Arabidopsis thaliana FTSH5 – ATP-dependent zinc metalloprotease FTSH 5, chloroplastic

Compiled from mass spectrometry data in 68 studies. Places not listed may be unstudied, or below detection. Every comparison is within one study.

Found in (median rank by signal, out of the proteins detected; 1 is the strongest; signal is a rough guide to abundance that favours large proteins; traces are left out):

- leaf epidermis — no. 96 of 3700 (1 study)
- seedling (Arabidopsis thaliana with Actinacidiphila bryophytorum) — no. 120 of 2400 (1 study)
- seedling (Arabidopsis thaliana with Actinacidiphila cocklensis) — no. 130 of 2400 (1 study)
- shoot — no. 310 of 4400 (5 studies, 89 to 1200)
- seedling — no. 300 of 3500 (18 studies, middle half 140 to 400)
- leaf — no. 260 of 2300 (16 studies, middle half 200 to 360)
- whole plant — no. 400 of 4600 (5 studies, 59 to 2300)
- leaf epidermis (Arabidopsis thaliana with Fusarium graminearum) — no. 490 of 3600 (1 study)
- rosette — no. 560 of 3800 (3 studies, 80 to 580)
- seed — no. 940 of 4600 (2 studies, 900 to 990)
- cell suspension culture — no. 1200 of 4800 (1 study)
- dry seed — no. 940 of 2800 (1 study)
- cultured cells — no. 1700 of 2800 (1 study)
- root — no. 4000 of 6600 (3 studies, 870 to 4800)

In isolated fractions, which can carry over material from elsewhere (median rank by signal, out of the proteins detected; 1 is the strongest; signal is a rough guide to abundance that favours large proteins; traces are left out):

- shoot, thylakoids — no. 72 of 2600 (1 study)
- leaf, thylakoid BN-PAGE band 2 — no. 32 of 440 (1 study)
- leaf, thylakoid BN-PAGE band 1 — no. 34 of 460 (1 study)
- leaf, thylakoid BN-PAGE band 3 — no. 39 of 380 (1 study)
- chloroplasts — no. 140 of 3700 (1 study)
- leaf, thylakoid membranes — no. 83 of 1100 (3 studies, 57 to 100)
- leaf, chloroplasts — no. 100 of 1400 (1 study)
- thylakoid, stroma lamellae — no. 59 of 410 (1 study)
- thylakoid, grana — no. 60 of 240 (1 study)
- root, plasma membrane — no. 580 of 4800 (1 study)
- leaf, membranes — no. 500 of 2600 (1 study)
- leaf, cell wall — no. 470 of 2300 (1 study)
- seed, polysomes — no. 730 of 5300 (1 study)
- inflorescence, nuclei-enriched extract — no. 650 of 3200 (1 study)
- seed, monosomes — no. 920 of 6300 (1 study)

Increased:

- dry seeds of Arabidopsis thaliana; YFP-AFP2 overexpression vs Col-0 wild type: 1.8-fold (n=3)
- dry seeds of Arabidopsis thaliana; YFP-AFP2 overexpression vs dwa1 dwa2 double mutant, both in dwa1 dwa2 background: 1.8-fold (n=3)
- whole seedlings of Arabidopsis thaliana Col-0 grown 3 days in the dark; 8 h white light vs 0 h (etiolated): 1.7-fold (n=3)
- whole seedlings of Arabidopsis thaliana Col-0 grown 3 days in the dark; 12 h white light vs 0 h (etiolated): 1.9-fold (n=3)
- whole seedlings of Arabidopsis thaliana Col-0 grown 3 days in the dark; 24 h white light vs 0 h (etiolated): 4.4-fold (n=3)
- whole seedlings of Arabidopsis thaliana Col-0 grown 3 days in the dark; 48 h white light vs 0 h (etiolated): 6.8-fold (n=3); this study has 2 more such comparisons
- Arabidopsis thaliana cell suspension cultures; light-grown vs dark-grown: 4-fold (n=4)

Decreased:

- leaves of 28-day-old Arabidopsis thaliana plants; pNHP2 line vs wild type: 1.5-fold (n=3)
- seeds of Arabidopsis thaliana Col-0; 72 h vs 48 h after imbibition: 2.6-fold (n=3)
- seeds of Arabidopsis thaliana accession Col-0; imbibed (48 h) vs after-ripened seeds, monosomal fraction: 3.1-fold (n=3)
- seeds of Arabidopsis thaliana accession Cvi-0; imbibed (48 h) vs after-ripened seeds, monosomal fraction: 2.6-fold (n=3)
- 3-day-old Arabidopsis thaliana seedlings; bpg2 mutant with heterozygous uS10c deletion vs wild type: 1.7-fold (n=3)
- seedlings of Arabidopsis thaliana Col-0; 150 mM NaCl for 2 days vs untreated, in Col-0: 2.2-fold (n=3)
- 6-day-old Arabidopsis thaliana Col-0 seedlings; lincomycin vs untreated, in Col-0: 33-fold (n=3)
- 6-day-old Arabidopsis thaliana gun1-102 mutant seedlings; lincomycin vs untreated, in gun1-102 mutant: 31-fold (n=3)
- whole Arabidopsis thaliana plants; var1-1 mutant vs wild type, at 22 °C: 4.8-fold (n=3)
- whole Arabidopsis thaliana plants; var1-1 mutant vs wild type, under cold stress at 12 °C: 25-fold (n=3)
- Arabidopsis thaliana Col-0 plants; carbon starvation vs control with carbon: 2.4-fold (n=4)
- Arabidopsis thaliana Col-0 plants; nitrogen starvation vs control with nitrogen: 2.2-fold (n=4)
- Arabidopsis thaliana plants; carbon starvation vs control with carbon, in atg5 knockout: 2.8-fold (n=4)
- Arabidopsis thaliana plants; nitrogen starvation vs control with nitrogen, in atg5 knockout: 1.5-fold (n=4); this study has 2 more such comparisons

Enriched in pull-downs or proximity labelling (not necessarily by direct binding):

- GFP-trap pull-downs from rosette leaves of Arabidopsis thaliana 6 h after Pf0-1 avrRps4 infiltration; YFP-PAD4 pull-down vs YFP alone: 2-fold (n=4)
- anti-GFP pull-downs from three-week-old Arabidopsis thaliana plants; SWP73B-YFP pull-down vs YFP-only control: 2.3-fold (n=6)
- anti-GFP pull-downs from three-week-old Arabidopsis thaliana plants; SWP73A-YFP pull-down vs YFP-only control: 3.1-fold (n=6)